## Schizosaccharomyces pombe FAS1 domain-containing protein mug57 (mug57)

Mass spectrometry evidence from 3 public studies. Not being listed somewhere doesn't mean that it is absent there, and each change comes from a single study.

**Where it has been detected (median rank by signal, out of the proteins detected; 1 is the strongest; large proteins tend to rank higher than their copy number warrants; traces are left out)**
cultured cells; #2400 of 3600 (1 study)

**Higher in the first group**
Schizosaccharomyces pombe whole-cell lysates; phosphate-free medium for 12 h vs before starvation: 1.4-fold
culture medium of Schizosaccharomyces pombe cells grown in defined synthetic medium for 12 h; phosphate starvation for 12 h vs phosphate-replete medium: 1.8-fold (n=3)